== Sus scrofa UDP-glucuronate decarboxylase 1 (UXS1) ==

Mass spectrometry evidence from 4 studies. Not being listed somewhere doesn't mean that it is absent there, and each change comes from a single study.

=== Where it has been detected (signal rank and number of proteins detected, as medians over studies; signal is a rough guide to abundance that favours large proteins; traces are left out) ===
  anterior pituitary cells [rank 710 of 6400 (1 study)]
  pancreas [rank 1600 of 6000 (1 study)]
  left atrium [rank 3100 of 5200 (1 study)]
  right atrium [rank 3200 of 5200 (1 study)]
  right ventricle [rank 3400 of 5000 (1 study)]
  pancreatic ductal organoids [rank 5300 of 8300 (1 study)]